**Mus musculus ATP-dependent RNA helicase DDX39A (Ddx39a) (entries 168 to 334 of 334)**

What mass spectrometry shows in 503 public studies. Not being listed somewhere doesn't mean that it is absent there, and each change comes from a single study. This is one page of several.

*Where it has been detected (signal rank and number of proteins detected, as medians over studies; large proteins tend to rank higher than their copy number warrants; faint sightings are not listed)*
RAW264.7 cells (Mus musculus with Streptococcus suis) [rank 1400 of 2800 (1 study)]
colon epithelium (Mus musculus with Citrobacter rodentium) [rank 2000 of 6300 (1 study)]
heart left ventricle [rank 1300 of 2500 (2 studies, 1200 to 1400)]
synovial fluid cells [rank 1500 of 3100 (1 study)]
alveolar macrophages [rank 1700 of 4000 (1 study)]
cortical thymic epithelial cells [rank 1500 of 2900 (1 study)]
lung tumor [rank 2000 of 5000 (2 studies, 1600 to 2300)]
lymph node fibroblastic reticular cells [rank 1500 of 2800 (1 study)]
lung neutrophils [rank 1800 of 4000 (2 studies, 1200 to 2300)]
large intestine [rank 2400 of 7300 (1 study)]
immortalized bone marrow-derived macrophages [rank 1800 of 3900 (4 studies, 940 to 2000)]
cortical GFP-negative cells [rank 1800 of 3900 (2 studies, 1200 to 2500)]
gastric epithelial cells [rank 1900 of 4400 (1 study)]
cardiomyocytes [rank 2200 of 5800 (2 studies, 940 to 3500)]
liver [rank 2100 of 5200 (59 studies, middle half 1300 to 2700)]
microglia [rank 2200 of 6000 (9 studies, middle half 2000 to 2600)]
retina [rank 2000 of 4800 (9 studies, middle half 1600 to 2400)]
MIN6 cells [rank 2200 of 5600 (2 studies, 940 to 3500)]
lung adenocarcinoma cells [rank 2200 of 5500 (1 study)]
MH22a cells [rank 2300 of 6300 (1 study)]
pericytes [rank 2100 of 5000 (1 study)]
pancreatic islets [rank 2800 of 8400 (3 studies, 950 to 2900)]
calvarial osteoblasts [rank 2100 of 4800 (1 study)]
olfactory bulb [rank 2100 of 4800 (2 studies, 1200 to 2900)]
embryo [rank 2200 of 5400 (2 studies, 990 to 3500)]
lens [rank 1700 of 3100 (2 studies, 1500 to 1900)]
left ventricle [rank 2200 of 5200 (2 studies, 790 to 3700)]
kidney [rank 2500 of 6200 (14 studies, middle half 2300 to 2800)]
saliva [rank 1700 of 2700 (1 study)]
cortical neurons [rank 2400 of 5500 (5 studies, 1000 to 2400)]
cecum [rank 2100 of 4200 (1 study)]
lung fibroblasts [rank 2700 of 7100 (1 study)]
reticulocytes [rank 1600 of 2500 (1 study)]
lung [rank 2600 of 6600 (11 studies, middle half 2000 to 3300)]
sublingual gland [rank 2100 of 3900 (1 study)]
liver sinusoidal endothelial cells [rank 2700 of 6500 (1 study)]
glomerulus [rank 2700 of 6200 (4 studies, 380 to 4300)]
diaphragm [rank 2700 of 6100 (1 study)]
splenic red pulp macrophages [rank 2800 of 6400 (1 study)]
muscle [rank 2100 of 3500 (1 study)]
brown adipose tissue [rank 2700 of 6100 (3 studies, 770 to 3300)]
peritoneal mast cells [rank 2400 of 4700 (1 study)]
submandibular gland [rank 2200 of 3900 (1 study)]
primary neurons [rank 3400 of 9200 (1 study)]
late 2-cell embryo [rank 2600 of 5200 (2 studies, 2600 to 2700)]
glomeruli [rank 3700 of 9700 (1 study)]
heart [rank 2700 of 4700 (9 studies, middle half 2100 to 3200)]
forepaw [rank 2300 of 3500 (1 study)]
spinal cord stem cell cultures [rank 3400 of 7700 (1 study)]
cortical cultures (Mus musculus with Human alphaherpesvirus 1) [rank 2500 of 4100 (1 study)]
adipose tissue [rank 3200 of 6500 (1 study)]
back skin [rank 2400 of 3600 (1 study)]
liver endothelial cells [rank 2600 of 4100 (1 study)]
astrocytes [rank 3300 of 6400 (2 studies, 3000 to 3600)]
cortical astrocytes [rank 3300 of 6500 (1 study)]
cortical cultures [rank 2700 of 4200 (1 study)]
mammary xenograft tumor (Homo sapiens with Mus musculus) [rank 3700 of 8100 (1 study)]
striatum [rank 3700 of 7800 (3 studies, 940 to 5900)]
skin fibroblasts [rank 3100 of 5400 (1 study)]
brain endothelial cells [rank 3200 of 5500 (1 study)]
forebrain [rank 3800 of 7600 (1 study)]
hippocampal neurons [rank 4000 of 8000 (1 study)]
epididymal white adipose tissue [rank 3200 of 4800 (3 studies, 2100 to 3500)]
visceral adipose tissue [rank 4300 of 8700 (1 study)]
subcutaneous adipose tissue [rank 4500 of 8700 (1 study)]
mast cells [rank 4000 of 6600 (1 study)]
kidney tubules [rank 4000 of 6600 (1 study)]
gonadal adipose tissue [rank 4200 of 6400 (1 study)]
kidney glomerulus [rank 5600 of 8800 (1 study)]

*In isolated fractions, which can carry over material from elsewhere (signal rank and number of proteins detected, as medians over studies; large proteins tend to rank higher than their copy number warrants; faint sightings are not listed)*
C2C12 cells, nucleus [rank 30 of 5800 (1 study)]
pachytene/diplotene/diakinesis spermatocytes, chromatin [rank 18 of 2000 (1 study)]
bone marrow, membranes [rank 100 of 8500 (1 study)]
epiblast stem cells, chromatin [rank 99 of 4000 (1 study)]
stem cells, chromatin [rank 120 of 4600 (1 study)]
embryonic stem cells, nucleus [rank 130 of 4200 (3 studies, 50 to 150)]
early differentiated embryonic stem cells, chromatin [rank 130 of 4200 (1 study)]
leptotene/zygotene spermatocytes, chromatin [rank 89 of 1700 (1 study)]
pluripotent stem cells, chromatin [rank 190 of 5600 (1 study)]
embryonic stem cells, nuclear extract [rank 190 of 3200 (2 studies, 160 to 230)]
bone marrow, cytoplasm [rank 320 of 7300 (1 study)]
embryonic fibroblasts, chromatin gradient fraction 2 [rank 170 of 1900 (1 study)]
embryonic fibroblasts, chromatin gradient fraction 4 [rank 220 of 1900 (1 study)]
embryonic fibroblasts, chromatin gradient fraction 3 [rank 180 of 990 (1 study)]
embryonic stem cells, chromatin [rank 340 of 3400 (6 studies, 64 to 1000)]
C2C12 cells, cytoplasm [rank 530 of 6900 (1 study)]
embryonic fibroblasts, cell surface [rank 170 of 570 (1 study)]
pancreas, extracellular matrix-enriched fraction [rank 310 of 1200 (1 study)]
J774 macrophages, light membranes [rank 500 of 3100 (1 study)]
induced regulatory T cells, cell surface [rank 460 of 2400 (1 study)]
embryonic stem cells, cytosol [rank 580 of 3300 (1 study)]
embryonic stem cells, mitotic chromosomes [rank 600 of 3100 (1 study)]
liver, nucleus [rank 590 of 2800 (1 study)]
E0771 LM2 cells, plasma membrane [rank 750 of 3300 (1 study)]
T-cell blasts, T-cell immunological synaptosomes [rank 860 of 3300 (1 study)]
liver, nuclear extract [rank 1200 of 6500 (1 study)]
T-cell blasts, exosomes [rank 880 of 3100 (1 study)]
striatum, synaptosomes [rank 1900 of 7800 (1 study)]

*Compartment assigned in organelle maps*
nucleus [liver, RAW264.7 cells]
nucleus, non-chromatin [E14TG2a cells]

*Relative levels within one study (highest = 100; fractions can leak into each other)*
blastocyst 100, morula 22, 8-cell embryo 4, 4-cell embryo 2
thymus 100, spleen 93
blastocyst 100, morula 49, 8-cell embryo 31, 4-cell embryo 20, down to MII oocytes 8
BV-2 cells 100, cultured microglia 30, microglia 28
liver 100, kidney 96, brain 52
bone marrow 100, spleen 90, small intestine 46, large intestine 30, down to brain 8
fractions of neural stem cells: nucleus 100, whole 25, cytosol 24
cerebellum 100, olfactory bulb 76, frontal cortex 50, septum 50, down to tectum 44
rod photoreceptors 100, retina 26
fractions of 4T1 cells: large extracellular vesicles 100, small extracellular vesicles 87, blebbisomes 52, 2800 g pellet 52, down to motile vesicles 6

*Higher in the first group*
blastocyst vs full-grown oocyte, in blastocysts from C57BL/6J female x PWK/PhJ male mice, cultured in vitro from 8-cell embryos vs full-grown oocytes of C57BL/6J female mice: 6.5x (n=2)
germline Ucp1 knockout vs wild type, in brown adipose tissue of adult mice: 1.5x (n=8)
Igf2 GGCT motif deletion vs wild type, in C2C12 mouse myoblast cell lysates: 2x
EGF + bFGF vs bFGF alone (10-day culture), in astrocytes cultured from postnatal cerebral cortex of C57BL/6J mice: 1.5x (n=4)
4 weeks high-fat diet then 4 weeks chow vs 8 weeks regular chow, in epididymal visceral white adipose tissue of mice: quantified only in HFD then chow (n=5)
Bud23 knockout (Mck-Cre) vs Cre-negative littermate control, in hearts of 26-day-old Bud23 fl/fl mice: 2x (n=3)
CMTR1 conditional knockout (Emx1-Cre) vs wild type, in hippocampus of 10-week-old male mice: 1.3x (n=4)
wild-type Citrobacter rodentium infection vs uninfected, in intestinal epithelial cells isolated from the colon of mice: 1.5x (n=2)
Slc33a1 knockout with empty vector vs Slc33a1 cDNA add-back, in Slc33a1 knockout KPK mouse lung cancer cells: 1.3x (n=3)
late 2-cell embryo vs late 1-cell embryo, in mouse oocytes and preimplantation embryos: 2x (n=3)
HPRT1 DsiRNA lipid nanoparticles vs no lipid nanoparticles, LDLR knockout, in liver of mice: 1.7x (n=3)
Suox knockout vs wild type, in liver of mice: 1.9x (n=5)
IgE, IL-4 and IL-33 vs untreated, in cultured primary mouse mast cells: 1.5x (n=4)
4F mini-oocytes (day 21) vs in vivo fully grown oocytes, in oocyte-like cells (mini-oocytes) induced in culture from mouse embryonic stem cells vs fully grown oocytes collected from ovaries of mice: 2.7x (n=3)
8F mini-oocytes (day 21) vs in vivo fully grown oocytes, in oocyte-like cells (mini-oocytes) induced in culture from mouse embryonic stem cells vs fully grown oocytes collected from ovaries of mice: 3.6x (n=3)
morula vs 8-cell embryo, in mouse oocytes and preimplantation embryos: 1.5x (n=3)
24 h activation with anti-CD3/CD28 vs resting, young mice, in naive CD4+ T cells purified from spleens of mice: 1.9x (n=3)
valinomycin with oleic acid vs valinomycin alone, in mouse NIH-3T3 fibroblasts: 1.6x (n=3)
IFN-γ activation vs resting, in phagosomes isolated from RAW264.7 mouse macrophages: 1.8x (n=3)
Pkp2 conditional knockout vs control, in right ventricle of mice: 1.5x (n=5)
activated (CD11a-positive) vs control (CD11a-negative) CD4+ T cells, in P2rx7 knockout mice, in flow-sorted splenic CD4+ T cells from Plasmodium chabaudi-infected mice at day 6 of infection: 1.5x (n=3)

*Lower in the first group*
4 weeks vs 1 week of age, in brain of C57BL/6J mice: 4.4x (n=9)
Beng50 vs untreated, wild-type cells, in cultured mouse cells with wild-type ZNG1: 1.6x (n=4)
50 nM rapamycin (40 h) vs DMSO in Ctu1 knockout cells, in mouse EPP2 pancreatic cancer cells with doxycycline-induced Cas9: 1.6x (n=5)
differentiated enterocyte-like state (Wnt inhibition with IWP-2) vs crypt-like state (Wnt stimulation with CHIR99021), in mini-gut organoids grown from mouse Lgr5+ intestinal stem cells in Matrigel: 1.7x (n=3)
differentiated (Wnt inhibition, IWP-2) vs crypt-like (Wnt stimulation, CHIR99021), in mini-gut organoids grown in Matrigel from mouse Lgr5+ intestinal stem cells: 1.7x (n=3)
postnatal day 1 vs embryonic day 15.5, wild type, in whole lenses of postnatal day 1 C57BL/6J mice vs whole lenses of embryonic day 15.5 C57BL/6J mice: 1.4x (n=3)
tirapazamine-resistant subline (kept in 5 µM tirapazamine) vs parental line, in mouse MH22a hepatoma cells: 1.3x (n=3)
postnatal day 5 vs day 2, in oocytes isolated from mouse ovaries: 1.6x (n=6)
postnatal day 15 vs day 10, in oocytes isolated from mouse ovaries: 3.5x (n=6)
4 weeks vs 1 week of age, in spleen of C57BL/6J mice: 1.5x (n=10)

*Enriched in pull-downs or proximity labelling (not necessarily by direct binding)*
ID4 pull-down vs IgG control, in anti-ID4 pull-downs from mouse Comma-Dβ mammary epithelial cells vs anti-IgG pull-downs from mouse Comma-Dβ mammary epithelial cells: 2x (n=6)
Morc3-3xFLAG pull-down vs untagged control pull-down, in anti-FLAG pull-downs from crosslinked chromatin of mouse embryonic stem cells: 6.9x (n=3)
EU-labelled vs no-EU control, 0 h of NANOG degradation, in EU-RNA click-chemistry pull-downs from mouse embryonic stem cells: 3.8x (n=3)
UV-crosslinked vs non-crosslinked oligo-dT pull-down, hypoxia, in oligo-dT pull-downs of mRNA-bound proteins from mouse mIMCD-3 cells: 2.4x (n=3)

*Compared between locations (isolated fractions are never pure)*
MoVes vs small EVs, in extracellular vesicles from mouse 4T1 breast cancer cells: 13x lower (n=3)
MoVes vs large EVs, in extracellular vesicles from mouse 4T1 breast cancer cells: 19x lower (n=3)
cerebellum vs frontal cortex, in Mus musculus: 1.9x higher (n=8)
BFP-positive vs reporter-negative cells, in FACS-sorted cells from mouse embryonic stem cell-derived gastruloids: 1.6x higher (n=3)
kidney vs brain, in Mus musculus: 1.8x higher (n=2)
kidney vs liver, ZT4, in Mus musculus nuclear extract: 3.1x lower (n=3)
kidney vs liver, ZT7, in Mus musculus nuclear extract: 2.9x lower (n=3)
liver vs brain, in Mus musculus: 1.9x higher (n=2)
lung vs liver, in Mus musculus membranes: 20x lower (n=3)
lung vs liver, ZT7, in Mus musculus nuclear extract: 5.1x lower (n=3)
nucleus vs whole cell input, in mouse neural stem cells: 4x higher (n=4)
nucleus vs cytosol, in mouse neural stem cells: 4.2x higher (n=4)
sorted mast cells vs total peritoneal exudate cells, in Mus musculus: 1.8x lower (n=6)
preCFU-E vs preMegE, both wild type, in Mus musculus: 1.5x higher (n=3)
outer nuclear layer vs photoreceptor segments, in control mice, in Mus musculus: 7.7x higher (n=6)
TIS vs parental cell lysate, in Mus musculus T-cell blasts: 6.8x lower (n=3)
exosomes vs parental cell lysate, in Mus musculus T-cell blasts: 5.2x lower (n=3)
TIS vs parental cell lysate, in Mus musculus T-cell blasts: 5.8x lower (n=3)
exosomes vs parental cell lysate, in Mus musculus T-cell blasts: 2.9x lower (n=3)

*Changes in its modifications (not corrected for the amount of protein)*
S37 phosphorylation (Q8VDW0): JAK2 V617F vs wild-type JAK2, both untreated, in mouse Ba/F3 pro-B cells expressing JAK2: 2.6x higher (n=4)
S37 phosphorylation (Q8VDW0): ruxolitinib and EPO vs EPO alone, wild-type JAK2, in mouse Ba/F3 pro-B cells expressing JAK2: 3.8x higher (n=4)
T171 phosphorylation (Q8VDW0): ruxolitinib and EPO vs EPO alone, wild-type JAK2, in mouse Ba/F3 pro-B cells expressing JAK2: 1.8x lower (n=4)
T171 phosphorylation (Q8VDW0): HBSS starvation (1 h) vs fed DMEM, in ULK1-re-expressing cells, in ULK1/ULK2 double knockout mouse embryonic fibroblasts: 2.3x higher (n=5)